# Bacteroides thetaiotaomicron BT_1038 (Putative secreted endoglycosidase)

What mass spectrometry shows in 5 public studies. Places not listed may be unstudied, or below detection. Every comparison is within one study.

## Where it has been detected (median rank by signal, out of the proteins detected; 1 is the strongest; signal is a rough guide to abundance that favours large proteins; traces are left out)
• cultured cells (Bacteroides thetaiotaomicron with Agathobacter rectalis) | #1100 of 2000 (1 study)
• cultured cells | #1200 of 2100 (2 studies, 1000 to 1300)

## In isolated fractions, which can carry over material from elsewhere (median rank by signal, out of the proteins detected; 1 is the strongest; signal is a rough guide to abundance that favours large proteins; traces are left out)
• cultured cells, outer membrane vesicles | #100 of 760 (1 study)
• cultured cells, membranes | #400 of 3200 (1 study)

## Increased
• Bacteroides thetaiotaomicron VPI-5482 cultures in minimal medium; egg-white protein vs glucose as sole carbon source: quantified only in Egg white (n=3)
• Bacteroides thetaiotaomicron VPI-5482 cultures in minimal medium; mucin vs glucose as sole carbon source: quantified only in Mucin (n=3)
• Bacteroides thetaiotaomicron VPI-5482 cultures in minimal medium; egg-white protein vs yeast protein as sole carbon source: quantified only in Egg white (n=4)
• Bacteroides thetaiotaomicron grown anaerobically in mGAM medium; co-culture with Agathobacter rectalis vs mono-culture: 1.6× (n=4)
• whole cells of Bacteroides thetaiotaomicron VPI-5482; ppGpp0 in rokA deletion vs rokA deletion alone: 1.5× (n=5)
• whole cells of Bacteroides thetaiotaomicron VPI-5482; rokA deletion in ppGpp0 background vs ppGpp0 alone: 1.7× (n=6)

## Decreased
• whole cells of Bacteroides thetaiotaomicron VPI-5482; BT1221 (G6PDH) deletion vs wild type: 3.2× (n=6)